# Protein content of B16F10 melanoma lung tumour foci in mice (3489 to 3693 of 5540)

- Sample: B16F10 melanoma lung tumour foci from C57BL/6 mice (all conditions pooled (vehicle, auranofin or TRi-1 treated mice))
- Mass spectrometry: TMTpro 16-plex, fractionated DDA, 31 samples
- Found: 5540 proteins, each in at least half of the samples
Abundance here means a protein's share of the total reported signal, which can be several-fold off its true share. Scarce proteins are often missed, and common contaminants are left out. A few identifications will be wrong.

- Yipf5, Protein YIPF5; 21 ppm
- Chp1, Calcineurin B homologous protein 1; 21 ppm
- Acod1, Cis-aconitate decarboxylase; 21 ppm
- Gar1, H/ACA ribonucleoprotein complex subunit 1; 21 ppm
- Fblim1, Filamin-binding LIM protein 1; 21 ppm
- Trmt5, tRNA (guanine(37)-N(1))-methyltransferase; 21 ppm
- Ctr9, RNA polymerase-associated protein CTR9 homolog; 21 ppm
- Gpsm3, G-protein-signaling modulator 3; 21 ppm
- Vcpip1, Deubiquitinating protein VCPIP1; 21 ppm
- Tex30, Testis-expressed protein 30; 21 ppm
- Rnf25, E3 ubiquitin-protein ligase RNF25; 21 ppm
- Bckdha, 2-oxoisovalerate dehydrogenase subunit alpha, mitochondrial; 21 ppm
- Diablo, Diablo IAP-binding mitochondrial protein; 21 ppm
- Nln, Neurolysin, mitochondrial; 21 ppm
- Abi3, ABI gene family member 3; 21 ppm
- Praf2, PRA1 family protein 2; 21 ppm
- Bpgm, Bisphosphoglycerate mutase; 21 ppm
- Yipf6, Protein YIPF6; 21 ppm
- Aamdc, Mth938 domain-containing protein; 21 ppm
- Gm2a, Ganglioside GM2 activator; 21 ppm
- Tsc2, Tuberin; 21 ppm
- Dmac2l, ATP synthase subunit s, mitochondrial; 21 ppm
- Ppip5k2, Inositol hexakisphosphate and diphosphoinositol-pentakisphosphate kinase 2; 21 ppm
- Ubp1, Upstream-binding protein 1; 21 ppm
- Akr1b7, Aldo-keto reductase family 1 member B7; 21 ppm
- Flad1, FAD synthase; 21 ppm
- Rbx1, E3 ubiquitin-protein ligase RBX1; 21 ppm
- Dock10, Dedicator of cytokinesis protein 10; 21 ppm
- Specc1l, Cytospin-A; 21 ppm
- Parp10, Protein mono-ADP-ribosyltransferase PARP10; 21 ppm
- Csrp2, Cysteine and glycine-rich protein 2; 21 ppm
- Mterf2, Transcription termination factor 2, mitochondrial; 21 ppm
- S100a16, Protein S100-A16; 21 ppm
- Vrk3, Serine/threonine-protein kinase VRK3; 20 ppm
- Ppp3r1, Calcineurin subunit B type 1; 20 ppm
- Atad2, ATPase family AAA domain-containing protein 2; 20 ppm
- Ebna1bp2, Probable rRNA-processing protein EBP2; 20 ppm
- Marchf5, E3 ubiquitin-protein ligase MARCHF5; 20 ppm
- Ripk2, Receptor-interacting serine/threonine-protein kinase 2; 20 ppm
- Smad4, Mothers against decapentaplegic homolog 4; 20 ppm
- Tmem9b, Transmembrane protein 9B; 20 ppm
- Chm, Rab proteins geranylgeranyltransferase component A 1; 20 ppm
- Mrps35, Small ribosomal subunit protein mS35; 20 ppm
- Sec14l4, SEC14-like protein 4; 20 ppm
- Hpf1, Histone PARylation factor 1; 20 ppm
- Phf2, Lysine-specific demethylase PHF2; 20 ppm
- Utp11, Probable U3 small nucleolar RNA-associated protein 11; 20 ppm
- Abcb8, Mitochondrial potassium channel ATP-binding subunit; 20 ppm
- Sp110, Sp110 nuclear body protein; 20 ppm
- Ints4, Integrator complex subunit 4; 20 ppm
- Rex1bd, Required for excision 1-B domain-containing protein; 20 ppm
- Agpat3, 1-acyl-sn-glycerol-3-phosphate acyltransferase gamma; 20 ppm
- Cog7, Conserved oligomeric Golgi complex subunit 7; 20 ppm
- Mindy1, Ubiquitin carboxyl-terminal hydrolase MINDY-1; 20 ppm
- Polr2g, DNA-directed RNA polymerase II subunit RPB7; 20 ppm
- Acp5, Tartrate-resistant acid phosphatase type 5; 20 ppm
- Plxdc2, Plexin domain-containing protein 2; 20 ppm
- Pnpla8, Calcium-independent phospholipase A2-gamma; 20 ppm
- Ints2, Integrator complex subunit 2; 20 ppm
- Plpp3, Phospholipid phosphatase 3; 20 ppm
- Lamtor2, Ragulator complex protein LAMTOR2; 20 ppm
- Commd4, COMM domain-containing protein 4; 20 ppm
- Cpne2, Copine-2; 20 ppm
- Pacsin3, Protein kinase C and casein kinase II substrate protein 3; 20 ppm
- Dus3l, tRNA-dihydrouridine(47) synthase [NAD(P)(+)]-like; 20 ppm
- Dennd10, DENN domain-containing protein 10; 20 ppm
- Tbc1d23, TBC1 domain family member 23; 20 ppm
- S1pr1, Sphingosine 1-phosphate receptor 1; 20 ppm
- Endog, Endonuclease G, mitochondrial; 20 ppm
- Wdr35, WD repeat-containing protein 35; 20 ppm
- Trafd1, TRAF-type zinc finger domain-containing protein 1; 20 ppm
- Kif3a, Kinesin-like protein KIF3A; 20 ppm
- Mrps23, Small ribosomal subunit protein mS23; 20 ppm
- Lmf1, Lipase maturation factor 1; 20 ppm
- Cdc16, Cell division cycle protein 16 homolog; 20 ppm
- Ecsit, Evolutionarily conserved signaling intermediate in Toll pathway, mitochondrial; 20 ppm
- Apoa2, Apolipoprotein A-II; 20 ppm
- Tmem63a, Mechanosensitive cation channel TMEM63A; 20 ppm
- Pgs1, CDP-diacylglycerol--glycerol-3-phosphate 3-phosphatidyltransferase, mitochondrial; 20 ppm
- Cpsf7, Cleavage and polyadenylation specificity factor subunit 7; 20 ppm
- Acacb, Acetyl-CoA carboxylase 2; 20 ppm
- Grap, GRB2-related adapter protein; 20 ppm
- Atp2c1, Calcium-transporting ATPase type 2C member 1; 20 ppm
- Mtmr3, Phosphatidylinositol-3,5-bisphosphate 3-phosphatase MTMR3; 20 ppm
- Cog1, Conserved oligomeric Golgi complex subunit 1; 20 ppm
- Septin10, Septin-10; 20 ppm
- Pak1ip1, p21-activated protein kinase-interacting protein 1; 20 ppm
- Ddx56, Probable ATP-dependent RNA helicase DDX56; 20 ppm
- Rasgrp1, RAS guanyl-releasing protein 1; 20 ppm
- Ppig, Peptidyl-prolyl cis-trans isomerase G; 20 ppm
- Fabp3, Fatty acid-binding protein, heart; 19 ppm
- Unc13d, Protein unc-13 homolog D; 19 ppm
- Saa3, Serum amyloid A-3 protein; 19 ppm, detected in 30 of 31
- Prp4k, Serine/threonine-protein kinase PRP4 homolog; 19 ppm
- Akr1c13, Aldo-keto reductase family 1 member C13; 19 ppm
- Lrp2, Low-density lipoprotein receptor-related protein 2; 19 ppm
- Ubr1, E3 ubiquitin-protein ligase UBR1; 19 ppm
- Sra1, Steroid receptor RNA activator 1; 19 ppm, detected in 29 of 31
- Ocln, Occludin; 19 ppm
- Q91Z58, Uncharacterized protein C6orf132 homolog; 19 ppm
- Heatr3, HEAT repeat-containing protein 3; 19 ppm
- Pak4, Serine/threonine-protein kinase PAK 4; 19 ppm
- Elac2, Zinc phosphodiesterase ELAC protein 2; 19 ppm
- Cux1, Protein CASP; 19 ppm
- Ndufb11, NADH dehydrogenase [ubiquinone] 1 beta subcomplex subunit 11, mitochondrial; 19 ppm
- Timm10b, Mitochondrial import inner membrane translocase subunit Tim10 B; 19 ppm
- Sfr1, Swi5-dependent recombination DNA repair protein 1 homolog; 19 ppm
- P01648, Ig kappa chain V-V region HP 91A3; 19 ppm
- Ocrl, Inositol polyphosphate 5-phosphatase OCRL; 19 ppm
- Cggbp1, CGG triplet repeat-binding protein 1; 19 ppm
- Gatb, Glutamyl-tRNA(Gln) amidotransferase subunit B, mitochondrial; 19 ppm
- Tmem126a, Transmembrane protein 126A; 19 ppm
- Ttc4, Tetratricopeptide repeat protein 4; 19 ppm
- Prim2, DNA primase large subunit; 19 ppm
- Rab22a, Ras-related protein Rab-22A; 19 ppm
- Fads2, Acyl-CoA 6-desaturase; 19 ppm
- Spast, Spastin; 19 ppm
- Lrrk2, Leucine-rich repeat serine/threonine-protein kinase 2; 19 ppm
- Cant1, Soluble calcium-activated nucleotidase 1; 19 ppm
- Rcsd1, CapZ-interacting protein; 19 ppm
- Nrm, Nurim; 19 ppm
- Sik3, Serine/threonine-protein kinase SIK3; 19 ppm
- Clcn7, H(+)/Cl(-) exchange transporter 7; 19 ppm
- Mib1, E3 ubiquitin-protein ligase MIB1; 19 ppm
- Prodh, Proline dehydrogenase 1, mitochondrial; 19 ppm
- Ikbip, Inhibitor of nuclear factor kappa-B kinase-interacting protein; 19 ppm
- Tsc22d4/Tsc22d3/Tsc22d1, TSC22 domain family protein 4; 19 ppm
- Tmem245, Transmembrane protein 245; 19 ppm
- Tlr13, Toll-like receptor 13; 19 ppm
- Lnpk, Endoplasmic reticulum junction formation protein lunapark; 19 ppm
- Cdc42ep4, Cdc42 effector protein 4; 19 ppm
- Ash2l, Set1/Ash2 histone methyltransferase complex subunit ASH2; 19 ppm
- Tmx4, Thioredoxin-related transmembrane protein 4; 19 ppm
- Ubr3, E3 ubiquitin-protein ligase UBR3; 19 ppm
- Mical3, [F-actin]-monooxygenase MICAL3; 19 ppm
- Hexim1, Protein HEXIM1; 19 ppm
- Smyd2, N-lysine methyltransferase SMYD2; 19 ppm
- Hdhd5, Haloacid dehalogenase-like hydrolase domain-containing 5; 19 ppm
- Neu1, Sialidase-1; 19 ppm
- Srek1, Splicing regulatory glutamine/lysine-rich protein 1; 19 ppm
- Rfc5, Replication factor C subunit 5; 19 ppm
- Thoc7, THO complex subunit 7 homolog; 19 ppm
- Wtap, Pre-mRNA-splicing regulator WTAP; 19 ppm
- Gstt2, Glutathione S-transferase theta-2; 19 ppm
- Bnip1, Vesicle transport protein SEC20; 19 ppm
- Las1l, Ribosomal biogenesis protein LAS1L; 19 ppm
- Gemin5, Gem-associated protein 5; 19 ppm
- Rmdn1, Regulator of microtubule dynamics protein 1; 18 ppm
- Tcn2, Transcobalamin-2; 18 ppm
- Dnmt3a, DNA (cytosine-5)-methyltransferase 3A; 18 ppm
- Agap3, Arf-GAP with GTPase, ANK repeat and PH domain-containing protein 3; 18 ppm
- Polr1d, DNA-directed RNA polymerases I and III subunit RPAC2; 18 ppm
- Egfr, Epidermal growth factor receptor; 18 ppm
- Map2k2, Dual specificity mitogen-activated protein kinase kinase 2; 18 ppm
- Ngdn, Neuroguidin; 18 ppm
- Arfgef1, Brefeldin A-inhibited guanine nucleotide-exchange protein 1; 18 ppm
- Fundc2, FUN14 domain-containing protein 2; 18 ppm
- Wls, Protein wntless homolog; 18 ppm
- Msrb2, Methionine-R-sulfoxide reductase B2, mitochondrial; 18 ppm
- Nup188, Nucleoporin NUP188; 18 ppm
- Dars2, Aspartate--tRNA ligase, mitochondrial; 18 ppm
- Anapc2, Anaphase-promoting complex subunit 2; 18 ppm
- Itpr3, Inositol 1,4,5-trisphosphate-gated calcium channel ITPR3; 18 ppm
- Hrg, Histidine-rich glycoprotein; 18 ppm
- C1galt1c1, C1GALT1-specific chaperone 1; 18 ppm
- Edc3, Enhancer of mRNA-decapping protein 3; 18 ppm
- Tars2, Threonine--tRNA ligase, mitochondrial; 18 ppm
- Lrch1, Leucine-rich repeat and calponin homology domain-containing protein 1; 18 ppm
- Impa2, Inositol monophosphatase 2; 18 ppm
- Bop1, Ribosome biogenesis protein BOP1; 18 ppm
- Itih2, Inter-alpha-trypsin inhibitor heavy chain H2; 18 ppm
- Fv4, Retrovirus-related Env polyprotein from Fv-4 locus; 18 ppm
- Rbfox2/Rbfox1, RNA binding protein fox-1 homolog 2; 18 ppm
- Odr4, Protein odr-4 homolog; 18 ppm
- Scfd2, Sec1 family domain-containing protein 2; 18 ppm
- Pld1, Phospholipase D1; 18 ppm
- Pfkfb2, 6-phosphofructo-2-kinase/fructose-2,6-bisphosphatase 2; 18 ppm
- Rrp1b, Ribosomal RNA processing protein 1 homolog B; 18 ppm
- Rbm27, RNA-binding protein 27; 18 ppm
- Clec16a, Protein CLEC16A; 18 ppm
- Mettl13, eEF1A lysine and N-terminal methyltransferase; 18 ppm
- Tbc1d10b, TBC1 domain family member 10B; 18 ppm, detected in 29 of 31
- Stx6, Syntaxin-6; 18 ppm
- Gzma, Granzyme A; 18 ppm
- Cnnm3, Metal transporter CNNM3; 18 ppm
- Fbxo7, F-box only protein 7; 18 ppm
- Mrpl18, Large ribosomal subunit protein uL18m; 18 ppm
- Rbm22, Pre-mRNA-splicing factor RBM22; 18 ppm
- Rabif, Guanine nucleotide exchange factor MSS4; 18 ppm
- Tor1a, Torsin-1A; 18 ppm, detected in 30 of 31
- Arhgef40, Rho guanine nucleotide exchange factor 40; 18 ppm
- Pin4, Peptidyl-prolyl cis-trans isomerase NIMA-interacting 4; 18 ppm
- Frmd4a, FERM domain-containing protein 4A; 18 ppm
- Mpdz, Multiple PDZ domain protein; 18 ppm
- Fntb, Protein farnesyltransferase subunit beta; 18 ppm
- Rnf2, E3 ubiquitin-protein ligase RING2; 18 ppm
- Cd38, ADP-ribosyl cyclase/cyclic ADP-ribose hydrolase 1; 18 ppm
- Bet1, BET1 homolog; 18 ppm
- Akr1e2, 1,5-anhydro-D-fructose reductase; 18 ppm
- Cfdp1, Craniofacial development protein 1; 18 ppm
- Entpd5, Ectonucleoside triphosphate diphosphohydrolase 5; 18 ppm
- Piezo1, Piezo-type mechanosensitive ion channel component 1; 18 ppm
- Mcu, Calcium uniporter protein, mitochondrial; 18 ppm
- Rcc1, Regulator of chromosome condensation; 18 ppm
- Skap2, Src kinase-associated phosphoprotein 2; 18 ppm